== TG O-54:3 ==

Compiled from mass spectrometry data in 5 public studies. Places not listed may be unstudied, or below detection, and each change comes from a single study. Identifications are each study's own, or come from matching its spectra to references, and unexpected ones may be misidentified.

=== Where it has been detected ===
blood plasma (Homo sapiens); 1 study
HT-1080 cells (Homo sapiens); 1 study
heart ventricle (Mus musculus); 1 study
blood plasma (Mus musculus); 1 study

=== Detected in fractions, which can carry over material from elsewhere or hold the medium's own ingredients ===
skeletal muscle, mitochondria (Homo sapiens); 1 study
kidney cortex, mitochondria (Rattus norvegicus); 1 study

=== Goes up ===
blood plasma of 26-week-old female mice; alkylglycerol diet vs standard chow, in dilated cardiomyopathy: 14-fold (n=7)
blood plasma of 26-week-old female mice; alkylglycerol diet vs standard chow, in non-transgenic mice: 15-fold (n=11)
blood plasma of 26-week-old male mice; alkylglycerol diet vs standard chow, in dilated cardiomyopathy: 2.4-fold (n=8)
ventricles of 26-week-old female mice; alkylglycerol diet vs standard chow, in dilated cardiomyopathy: 28-fold (n=7)
ventricles of 26-week-old female mice; alkylglycerol diet vs standard chow, in non-transgenic mice: 31-fold (n=11)
ventricles of 26-week-old male mice; alkylglycerol diet vs standard chow, in dilated cardiomyopathy: 11-fold (n=8)
ventricles of 26-week-old male mice; alkylglycerol diet vs standard chow, in non-transgenic mice: 21-fold (n=7)

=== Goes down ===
ventricles of 26-week-old female mice; dilated cardiomyopathy vs non-transgenic, both on standard chow: 1.9-fold (n=8)
ventricles of 26-week-old male mice; dilated cardiomyopathy vs non-transgenic, both on standard chow: 1.5-fold (n=7)